== amiD (N-acetylmuramoyl-L-alanine amidase AmiD), Escherichia coli ==

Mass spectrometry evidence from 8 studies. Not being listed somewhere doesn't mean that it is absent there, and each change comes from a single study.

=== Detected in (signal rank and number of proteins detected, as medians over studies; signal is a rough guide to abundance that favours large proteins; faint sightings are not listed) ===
cultured cells [no. 1300 of 2300 (2 studies, 890 to 1800)]

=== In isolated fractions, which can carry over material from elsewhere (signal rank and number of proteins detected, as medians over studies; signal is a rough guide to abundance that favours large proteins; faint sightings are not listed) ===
cultured cells, membrane vesicles, gradient fraction 10 [no. 280 of 1100 (1 study)]
cultured cells, membrane vesicles [no. 360 of 1500 (1 study)]
cultured cells, membrane vesicles, gradient fraction 8 [no. 470 of 2000 (1 study)]

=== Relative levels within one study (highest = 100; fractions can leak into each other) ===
fractions of cultured cells: membrane vesicles 100, membrane vesicles, gradient fraction 10 97, membrane vesicles, gradient fraction 8 87, membrane vesicles, gradient fraction 11 69, down to membrane vesicles, gradient fraction 3 8

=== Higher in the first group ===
Escherichia coli K-12 cells | valine added vs no addition, editing-deficient IleRS with clpB deletion | 1.5-fold (n=4)
Escherichia coli K-12 DH5α cells grown in M9LB medium | early stationary phase vs exponential phase | 1.4-fold (n=3)
Escherichia coli K-12 MG1655 cells grown in Gutnick minimal medium and nitrogen-starved for 24 h | sdsR deletion vs wild type | 1.4-fold (n=3)
Escherichia coli cells grown in M9 minimal medium | strain LY177 vs strain BW25113, both in glucose | 1.7-fold (n=3)

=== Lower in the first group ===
Escherichia coli K-12 MG1655 cells grown in Gutnick minimal medium and nitrogen-starved for 24 h | hfq deletion vs wild type | 1.4-fold (n=3)

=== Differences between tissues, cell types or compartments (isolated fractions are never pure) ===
Escherichia coli K-12 MG1655 cells grown in LB to early stationary phase | Tris/SDS-soluble fraction vs Tris-soluble fraction | quantified only in SDS-soluble (n=3)